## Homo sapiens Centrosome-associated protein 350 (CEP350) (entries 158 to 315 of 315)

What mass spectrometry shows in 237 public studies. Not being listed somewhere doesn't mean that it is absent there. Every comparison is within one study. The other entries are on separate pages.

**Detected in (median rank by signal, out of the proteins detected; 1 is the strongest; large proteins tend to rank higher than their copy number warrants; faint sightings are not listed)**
- Flp-In 293 cells [rank 4900 of 7700 (1 study)]
- MCF10A cells [rank 4900 of 7500 (2 studies, 3500 to 6300)]
- HT-1080 cells [rank 5300 of 8500 (2 studies, 5200 to 5300)]
- HAP1 cells [rank 5000 of 7200 (5 studies, 2800 to 5900)]
- BLM cells [rank 5200 of 7700 (1 study)]
- LPS141 cells [rank 5400 of 8200 (1 study)]
- iPSC-derived neural cells [rank 5400 of 8300 (1 study)]
- OPM-2 cells [rank 5500 of 8100 (1 study)]
- NCI-H2030 cells [rank 5500 of 7900 (1 study)]
- NCI-H660 cells [rank 6100 of 9500 (1 study)]
- SNU-C5 cells (Homo sapiens with Escherichia coli) [rank 6200 of 9100 (1 study)]
- PSN1 cells [rank 6100 of 8900 (1 study)]
- iPSC-derived cardiomyocytes [rank 7100 of 11000 (1 study)]

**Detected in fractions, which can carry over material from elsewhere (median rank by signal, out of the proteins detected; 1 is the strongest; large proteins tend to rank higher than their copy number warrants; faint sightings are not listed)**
- KE-37 cells, centrosomes [rank 51 of 3000 (1 study)]
- U2OS cells, SDS-insoluble fraction [rank 170 of 1000 (1 study)]
- iPSC-derived motor neurons, synaptosomes [rank 810 of 3300 (1 study)]
- HEK293T cells, REEP5-positive ER membrane vesicles [rank 1100 of 3700 (1 study)]
- fibroblasts, cytosol (Homo sapiens with Murine respirovirus) [rank 1600 of 5900 (1 study)]
- fibroblasts, cytosol [rank 1600 of 6100 (1 study)]
- HEK293T cells, microsomes [rank 1800 of 6400 (1 study)]
- fibroblasts, organelles (Homo sapiens with Murine respirovirus) [rank 1900 of 6700 (1 study)]

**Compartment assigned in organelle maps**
- nucleus [U2OS cells, CFBE41o- cells]
- centrosome [HEK293 cells]
- chromatin [THP-1 cells]

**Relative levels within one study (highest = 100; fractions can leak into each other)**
- HCC1599 cells 100, MDA-MB-468 cells 81, MDA-MB-231 cells 79, MDA-MB-453 cells 75, down to HCC2157 cells 44
- OCI-AML2 cells 100, OCI-AML3 cells 59, MM6 cells 57, Mono-Mac-6 cells 52, down to PL-21 cells 18
- COR-L24 cells 100, TT cells 26, SU.86.86 cells 26, KYSE-270 cells 23
- HEK293T cells 100, RPE1 cells 60, U2OS cells 57, HCT116 cells 52
- A431 cells 100, K562 cells 97, Jurkat cells 95, NCI-H1975 cells 75, down to NCI-H2030 cells 43
- HPAC cells 100, Panc 10.05 cells 81, SW1990 cells 36, MIA PaCa-2 cells 20, down to AsPC-1 cells 3
- fractions of neural stem cells: nucleus 100, whole 50, cytosol 48
- fractions of HEK293T cells: REEP5-positive ER membrane vesicles 100, microsomes 85, whole 43
- fractions of HEK293T cells: microsomes 100, SEC61b-positive ER membrane vesicles 78, whole 49

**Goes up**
- human A673 Ewing sarcoma cells with doxycycline-inducible EWSR1-FLI1 shRNA; doxycycline-induced EWSR1-FLI1 knockdown vs untreated: 1.6-fold (n=3)
- human CHLA-10 Ewing sarcoma cells with doxycycline-inducible EWSR1-FLI1 shRNA; doxycycline-induced EWSR1-FLI1 knockdown vs untreated: 1.5-fold (n=3)
- human EW-7 Ewing sarcoma cells with doxycycline-inducible EWSR1-FLI1 shRNA; doxycycline-induced EWSR1-FLI1 knockdown vs untreated: 2.2-fold (n=3)
- human HFFF-TERT fibroblasts; MG132 (from 2 h after infection) vs no MG132, in vaccinia virus infection at 12 h: 1.6-fold (n=3)
- human Ff-I01 iPSCs differentiated into hepatocyte-like cells in 2D culture; day 17 of differentiation vs day 0 iPSCs: 2.3-fold (n=2)
- human Ff-I01 iPSCs differentiated into hepatocyte-like cells in 2D culture; day 21 of differentiation vs day 0 iPSCs: 2.9-fold (n=3)
- human RD-ES Ewing sarcoma cells with doxycycline-inducible EWSR1-FLI1 shRNA; doxycycline-induced EWSR1-FLI1 knockdown vs untreated: 1.8-fold (n=3)

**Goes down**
- human 22Rv1 prostate cancer cells vs human RWPE-1 benign prostate epithelial cells; 22Rv1 prostate cancer cells vs benign RWPE-1 cells, both in MEM: 1.9-fold (n=3)
- primary B cells isolated from human peripheral blood and cultured; EBV infection (4 days) vs uninfected: 1.6-fold (n=3)
- primary B cells isolated from human peripheral blood and cultured; EBV infection (7 days) vs uninfected: 1.7-fold (n=3)
- primary B cells isolated from human peripheral blood and cultured; EBV infection (14 days) vs uninfected: 1.7-fold (n=3)
- primary B cells isolated from human peripheral blood and cultured; EBV infection (28 days) vs uninfected: 1.6-fold (n=3)
- surgically resected breast tissue from patients with triple-negative breast cancer; triple-negative breast tumor vs matched adjacent non-tumor tissue: 2.4-fold (n=9)
- human CHLA-25 Ewing sarcoma cells with doxycycline-inducible EWSR1-ERG shRNA; doxycycline-induced EWSR1-ERG knockdown vs untreated: 2.5-fold (n=3)
- 10-week cortical organoids differentiated from human induced pluripotent stem cells vs human induced pluripotent stem cells (UCLiOO017-A-1 line); cortical organoids (IDMA medium) vs undifferentiated iPSCs: quantified only in iPSC (n=3)
- human EW-3 Ewing sarcoma cells with doxycycline-inducible EWSR1-ERG shRNA; doxycycline-induced EWSR1-ERG knockdown vs untreated: 1.6-fold (n=3)
- laser-microdissected epithelial cells from human fallopian tube lesions and high-grade serous carcinoma; STIL vs FOXJ1-negative epithelium: 1.6-fold (n=8)
- laser-microdissected epithelial cells from human fallopian tube lesions and high-grade serous carcinoma; p53 signature vs FOXJ1-negative epithelium: 3.1-fold (n=5)
- patient-derived GNS166 glioma stem cells cultured as adherent neural stem cell cultures; 5 µM FRB44 vs untreated: 2.1-fold (n=4)
- patient-derived GNS166 glioma stem cells cultured as adherent neural stem cell cultures; 5 µM FRB56 vs untreated: 1.8-fold (n=4)
- human HCT-116 colon cancer cells; CB039 (24 h) vs DMSO: 1.7-fold (n=4)
- proliferative early-passage human IMR90 lung fibroblasts; Inflachromene (5 days) vs untreated: 1.7-fold (n=3)
- H9 human embryonic stem cells differentiating into induced neurons by NGN2 induction; day 8 vs day 0 of neuronal differentiation: 1.3-fold (n=2)
- H9 human embryonic stem cells differentiating into induced neurons by NGN2 induction; day 12 vs day 0 of neuronal differentiation: 1.4-fold (n=2)
- human iPSC-derived cells carrying doxycycline-inducible NGN2, cultured feeder-free; day 7 of neuronal induction vs undifferentiated iPSCs: 2.2-fold (n=3)
- human iPSC-derived cells carrying doxycycline-inducible NGN2, cultured feeder-free; day 14 of neuronal induction vs undifferentiated iPSCs: 2.3-fold (n=3)
- human KOLF2.1J iPSCs differentiated into neurons in culture; day 7 of neuronal differentiation vs undifferentiated iPSCs: 1.6-fold (n=5)
- human KOLF2.1J iPSCs differentiated into neurons in culture; day 10 of neuronal differentiation vs undifferentiated iPSCs: 1.7-fold (n=5)
- human KOLF2.1J iPSCs differentiated into neurons in culture; day 14 of neuronal differentiation vs undifferentiated iPSCs: 2.9-fold (n=5)
- human KOLF2.1J iPSCs differentiated into neurons in culture; day 21 of neuronal differentiation vs undifferentiated iPSCs: 5.8-fold (n=5)
- human NGN3-inducible iPSC-derived neurons (NGN3m line) differentiated in culture; day 1 vs day 0 of doxycycline-induced NGN3 differentiation: quantified only in Day 0 (n=3)
- human NGN3-inducible iPSC-derived neurons (NGN3m line) differentiated in culture; day 5 vs day 0 of doxycycline-induced NGN3 differentiation: quantified only in Day 0 (n=3)
- human NGN3-inducible iPSC-derived neurons (NGN3m line) differentiated in culture; day 5 vs day 3 of doxycycline-induced NGN3 differentiation: quantified only in Day 3 (n=3)
- human Jurkat T cells; activation for 6 h vs unstimulated: 1.5-fold (n=3)
- human LNCaP cells; compound T (48 h) vs DMSO: 1.5-fold (n=3)
- human MCF7 breast cancer cells; STARD7 shRNA knockdown vs control shRNA: 1.6-fold (n=3)
- human MCF7 breast cancer cells; long-term estrogen deprivation vs parental regular medium: 2.6-fold (n=3)
- human MDA-MB-231 breast cancer cells; palbociclib (7 days) vs DMSO, in serum-containing medium: 1.6-fold (n=2)
- human MDA-MB-231 breast cancer cells; palbociclib (7 days) vs DMSO, serum-free medium for the last 24 h: 1.5-fold (n=3)
- human PANC-1 pancreatic cancer cells; PRLX-93936 (500 nM, 10 h) vs DMSO: 1.6-fold (n=3)
- human PaTu-8988T pancreatic cancer cells; 5 uM brequinar (24 h) vs DMSO: 1.5-fold (n=3)
- human PC3 prostate cancer cells vs human RWPE-1 benign prostate epithelial cells; PC3 prostate cancer cells vs benign RWPE-1 cells, both in MEM: 2.4-fold (n=3)
- human induced pluripotent stem cell-derived retinal pigment epithelium monolayers; 12 h after enzymatic dissociation vs undissociated monolayer: 1.8-fold (n=3)
- human induced pluripotent stem cell-derived retinal pigment epithelium monolayers; 48 h after enzymatic dissociation vs undissociated monolayer: 1.7-fold (n=3)
- human RWPE-1 benign prostate epithelial cells; KSFM vs MEM culture medium in RWPE-1 cells: 1.9-fold (n=3)
- human SH-SY5Y neuroblastoma cells; differentiation for 10 days vs undifferentiated, wild type: 2.1-fold (n=3)
- human THP-1 cells; Semliki Forest virus infection vs mock: 1.6-fold (n=4)
- PMA-differentiated human THP-1 macrophages; MVA infection (4 h) vs mock-infected (4 h): 1.3-fold (n=2)
- PMA-differentiated human THP-1 macrophages; MVA infection (12 h) vs mock-infected (12 h): 1.9-fold (n=2)
- PMA-differentiated human THP-1 macrophages; MVA infection with cytosine arabinoside (12 h) vs mock-infected (12 h): 1.9-fold (n=2)
- human U2OS osteosarcoma cells; Nutlin-3a (24 h) vs DMSO, in RFX7 knock-out cells: 2.1-fold (n=10)

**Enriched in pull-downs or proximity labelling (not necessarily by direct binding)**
- streptavidin pull-downs of biotinylated proteins from human cells expressing TurboID constructs; TurboID-KCNK3 pull-down vs YFP or empty-vector control: quantified only in TurboID-KCNK3 (n=4)
- miniTURBO proximity-labeling pull-downs from human cells stably expressing HA-miniTURBO constructs; N-terminally tagged ULK1 proximity labeling vs HA-miniTURBO-GFP: 3.3-fold (n=3)
- miniTURBO proximity-labeling pull-downs from human cells stably expressing HA-miniTURBO constructs; C-terminally tagged ULK1 proximity labeling vs HA-miniTURBO-GFP: 2.8-fold (n=3)
- streptavidin pull-downs of biotinylated proteins from human HAP1 cells; TurboID-PARP7 pull-down vs parental cells without TurboID: 77-fold (n=3)
- co-immunoprecipitations from human HEK293 cells; PLPBP co-immunoprecipitation vs control IgG: quantified only in PLPBP IP (n=4)
- streptavidin pull-downs of biotinylated proteins from human HEK293 Flp-In T-REx cells expressing FLAG-TurboID constructs; RNPS1 C-terminal deletion-TurboID vs NLS-TurboID control: 2.3-fold (n=4)
- streptavidin pull-downs of biotinylated proteins from human HEK293 Flp-In T-REx cells expressing FLAG-TurboID constructs; RNPS1 RRM-TurboID vs NLS-TurboID control: 2.6-fold (n=4)
- streptavidin pull-downs of biotinylated proteins from human Flp-In T-REx HEK293 cells; TurboID-SCAPER pull-down vs untagged cells, both with combretastatin A4: 2.3-fold (n=2)
- human 293T cells; organic solvent extraction followed by Ti4+-IMAC capture vs total cell lysate: quantified only in Ti4+-IMAC capture (n=3)
- streptavidin pull-downs of biotinylated proteins from human HEK293T cells; APEX2-HspB2 with equimolar HspB3 vs APEX2-NLS control: 2.8-fold (n=2)
- BioID streptavidin pull-downs from human HEK293T cells; TRMT112-BirA* pull-down vs eGFP-BirA*: 7.4-fold (n=5)
- streptavidin pull-downs of biotinylated proteins from human HEK293T cells expressing miniTurbo fusions; ZNF746 miniTurbo pull-down (DMSO) vs NLS-miniTurbo control: quantified only in ZNF746 DMSO (n=3)
- BioID1 streptavidin pull-downs from human HEK293T cells; BioID1-LRRK2 pull-down vs BioID1 tag alone: 8.2-fold (n=8)
- BioID2 streptavidin pull-downs from human HEK293T cells; BioID2-LRRK2 pull-down vs BioID2 tag alone: 12-fold (n=9)
- streptavidin pull-downs of biotinylated proteins from human HEK293T cells; split TurboID tau repeat domain proximity labeling vs mock transfection: quantified only in split TurboID TauRD (n=6)
- anti-myc pull-downs from human HEK293T cells; EMC1-myc (Bpa variants) pull-down vs empty vector control: 3-fold (n=4)
- centrosome-bait immunoprecipitates from iPSC-derived human neural stem cells (day 15); CDK5RAP2 pull-down vs no-antibody control, DMSO-treated: quantified only in CDK5RAP2 DMSO (n=4)
- streptavidin pull-downs of biotinylated proteins from human Jurkat T cells; Kv1.3-TurboID fusion pull-down vs non-TurboID control pull-down: quantified only in Kv1.3-TurboID (n=3)
- streptavidin pull-downs of biotinylated proteins from human MRC-5/hTERT lung fibroblasts expressing TurboID fusions; IFNAR2-TurboID vs Lyn11-GFP-TurboID, no IFN-α2: quantified only in IFNAR2 0 min (n=3)
- streptavidin pull-downs of biotinylated proteins from human MRC-5/hTERT lung fibroblasts expressing TurboID fusions; IFNAR2-TurboID vs Lyn11-GFP-TurboID, both with IFN-α2 for 20 min: quantified only in IFNAR2 20 min (n=3)
- streptavidin pull-downs of biotinylated proteins from human MRC-5/hTERT lung fibroblasts expressing TurboID fusions; IFNAR2-TurboID vs Lyn11-GFP-TurboID, both with IFN-α2 for 60 min: quantified only in IFNAR2 60 min (n=3)
- streptavidin pull-downs of biotinylated proteins from human RPE1 cells stably expressing mCherry-p62; miniTurbo-mCherry-p62 proximity labelling vs mCherry-p62 without miniTurbo: 2.4-fold (n=4)
- streptavidin pull-downs from human RPMI8226 cells expressing TurboID-CSN5; TurboID-CSN5 with biotin vs without biotin: 11-fold (n=3)
- APEX2 proximity-labelling streptavidin pull-downs from human U2OS Flp-In T-REx cells expressing mitochondria-anchored FRB-FIS1; APEX2-ULK1-K46I vs APEX2 alone, both tethered to mitochondria: 2.9-fold (n=3)
- streptavidin pull-downs of biotinylated proteins from human WM164 melanoma cells expressing TurboID; TurboID-MAFG proximity labeling vs TurboID-NLS control: 9.3-fold (n=3)

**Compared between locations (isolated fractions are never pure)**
- human HEK293T cells expressing cleavable epitope-tagged REEP5; microsomes vs cell lysate: 1.9-fold higher (n=3)
- human HEK293T cells expressing cleavable epitope-tagged SEC61b; microsomes vs cell lysate: 1.9-fold higher (n=3)
- human neural stem cells; nucleus vs whole cell input: 2-fold higher (n=4)
- human neural stem cells; nucleus vs cytosol: 2-fold higher (n=4)
- Homo sapiens; RKO cells vs iPSCs: 1.4-fold higher (n=3)

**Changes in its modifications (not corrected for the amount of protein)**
- S1061 phosphorylation (Q5VT06): human pancreatic ductal adenocarcinoma cells; copanlisib (24 h) vs vehicle control (24 h): 2-fold lower (n=3)
- S1061 phosphorylation (Q5VT06): human pancreatic ductal adenocarcinoma cells; copanlisib plus subasumstat (24 h) vs vehicle control (24 h): 1.7-fold lower (n=3)
- S1061 phosphorylation (Q5VT06): human RPE-1 retinal pigment epithelial cells; DYRK1A(WT)-SFB overexpression vs parental: 1.7-fold lower (n=4)
- S1061 phosphorylation (Q5VT06): human RPE-1 retinal pigment epithelial cells; kinase-dead DYRK1A(K188R)-SFB vs wild-type DYRK1A-SFB overexpression: 2.3-fold higher (n=4)
- S1256 phosphorylation (Q5VT06): human DLD-1 cells; 10% serum (10 min) vs untreated: 5.7-fold lower (n=4)
- S1256 phosphorylation (Q5VT06): human OVCAR5 ovarian cancer cells; cisplatin for 24 h vs untreated, V5-CT45 cells: 2.1-fold higher (n=4)
- S1256 and/or S1259 phosphorylation (Q5VT06): human 59M ovarian cancer cells; CT45 siRNA vs control siRNA, untreated: 3-fold higher (n=4)
- S1259 phosphorylation (Q5VT06): human HaCaT cells; 10% serum (10 min) vs untreated: 2.6-fold higher (n=4)
- S1259 phosphorylation (Q5VT06): human ML-1 cells; 10% serum (10 min) vs untreated: 2.6-fold higher (n=4)
- S1265 phosphorylation (Q5VT06): human cardiac myocytes (HCM) in culture; 10% serum (10 min) vs untreated: 2.1-fold higher (n=4)
- S1265 phosphorylation (Q5VT06): human pluripotent stem cells differentiating into cerebral organoids; 4 days vs 0 min of differentiation: 1.3-fold higher (n=4)
- S1265 phosphorylation (Q5VT06): human pluripotent stem cells differentiating into cerebral organoids; 8 days vs 0 min of differentiation: 1.5-fold higher (n=4)
- S1502 phosphorylation (Q5VT06): human pluripotent stem cells differentiating into cerebral organoids; 8 days vs 0 min of differentiation: 1.3-fold higher (n=4)
- S1613 phosphorylation (Q5VT06): human RPE-1 retinal pigment epithelial cells; kinase-dead DYRK1A(K188R)-SFB vs wild-type DYRK1A-SFB overexpression: 2.3-fold higher (n=4)
- S1648 phosphorylation (Q5VT06): human RPE-1 retinal pigment epithelial cells; DYRK1A(WT)-SFB overexpression vs parental: 1.5-fold lower (n=4)
- S1648 phosphorylation (Q5VT06): human pluripotent stem cells differentiating into cerebral organoids; 8 days vs 0 min of differentiation: 1.3-fold higher (n=4)
- S1675 phosphorylation (Q5VT06): human BL-2 Burkitt lymphoma cells; 30 min anti-IgM stimulation vs unstimulated, both with DMSO solvent: 2-fold higher (n=2)
- S1805 phosphorylation (Q5VT06): human OVCAR5 ovarian cancer cells; cisplatin for 24 h vs untreated, V5-CT45 cells: 2.8-fold higher (n=4)
- S1807 phosphorylation (Q5VT06): human NCI-H358 lung cancer cells; MRTX1257 (72 h) vs DMSO: 1.4-fold lower (n=4)
- S1807 phosphorylation (Q5VT06): human OVCAR5 ovarian cancer cells; cisplatin for 24 h vs untreated, V5-CT45 cells: 2.4-fold higher (n=4)
- S1818 phosphorylation (Q5VT06): human OVCAR5 ovarian cancer cells; cisplatin for 24 h vs untreated, V5-CT45 cells: 1.7-fold lower (n=4)
- S1818 phosphorylation (Q5VT06): human SW-480 colorectal adenocarcinoma cells; LB-100 (4 µM, 12 h) vs untreated: quantified only in untreated (n=4)
- S1830 phosphorylation (Q5VT06): human PANC-1 pancreatic carcinoma cells; vvDD-IL2 vaccinia virus infection vs mock: 1.3-fold lower (n=4)
- S184 phosphorylation (Q5VT06): human SU-DHL-4 cells; additional 10% serum (10 min) vs untreated: 17-fold higher (n=4)
- S2115 phosphorylation (Q5VT06): human pancreatic ductal adenocarcinoma cells; copanlisib plus subasumstat (24 h) vs vehicle control (24 h): 2.3-fold lower (n=3)
- S2115 phosphorylation (Q5VT06): human SW-480 colorectal adenocarcinoma cells; LB-100 (4 µM, 12 h) vs untreated: 1.5-fold lower (n=4)
- S2161 phosphorylation (Q5VT06): human HaCaT cells; 10% serum (10 min) vs untreated: 53-fold lower (n=4)
- S2206 phosphorylation (Q5VT06): human HaCaT cells; 10% serum (10 min) vs untreated: 5.4-fold lower (n=4)
- S2206 phosphorylation (Q5VT06): human MIA PaCa-2 cells; 10% serum (10 min) vs untreated: 3.2-fold lower (n=4)
- S2206 phosphorylation (Q5VT06): human ML-1 cells; 10% serum (10 min) vs untreated: 3.4-fold lower (n=4)
- S2341 phosphorylation (Q5VT06): human BL-2 Burkitt lymphoma cells; 30 min anti-IgM stimulation vs unstimulated, both with DMSO solvent: 1.4-fold higher (n=2)
- S2341 phosphorylation (Q5VT06): human HaCaT cells; 10% serum (10 min) vs untreated: 1.5-fold lower (n=4)
- S2460 phosphorylation (Q5VT06): human MCF7 breast cancer cells; tamoxifen-resistant (TAMR) vs parental, both serum-starved and unstimulated: 7.2-fold lower (n=3)
- S258 phosphorylation (Q5VT06): human HaCaT cells; 10% serum (10 min) vs untreated: 1.7-fold lower (n=4)
- S258 phosphorylation (Q5VT06): human pancreatic ductal adenocarcinoma cells; copanlisib plus subasumstat (24 h) vs vehicle control (24 h): 1.8-fold lower (n=3)
- S692 phosphorylation (Q5VT06): human SW-480 colorectal adenocarcinoma cells; LB-100 (4 µM, 12 h) vs untreated: quantified only in LB-100 (n=4)
- S695 phosphorylation (Q5VT06): human OVCAR5 ovarian cancer cells; cisplatin for 24 h vs untreated, V5-CT45 cells: 2-fold lower (n=4)
- S939 phosphorylation (Q5VT06): human DLD-1 cells; 10% serum (10 min) vs untreated: 2.8-fold lower (n=4)
- S939 phosphorylation (Q5VT06): human HaCaT cells; 10% serum (10 min) vs untreated: 3.8-fold lower (n=4)
- T878 phosphorylation (Q5VT06): human PANC-1 pancreatic carcinoma cells; vvDD-IL2 vaccinia virus infection vs mock: 1.3-fold higher (n=4)
- T878 phosphorylation (Q5VT06): human retinal pigment epithelial cells; USP7 inhibitor (2 h) vs untreated: 1.4-fold higher (n=3)
- T878 phosphorylation (Q5VT06): human retinal pigment epithelial cells; USP7 inhibitor (4 h) vs untreated: 1.4-fold higher (n=2)
- Y1076 phosphotyrosine (Q5VT06): human TMD8 lymphoma cells expressing BTK; pirtobrutinib vs DMSO in wild-type BTK cells: 1.8-fold lower (n=2)
- Y1076 phosphotyrosine (Q5VT06): human TMD8 lymphoma cells expressing BTK; pirtobrutinib vs DMSO in BTK L528W cells: 3.5-fold lower (n=3)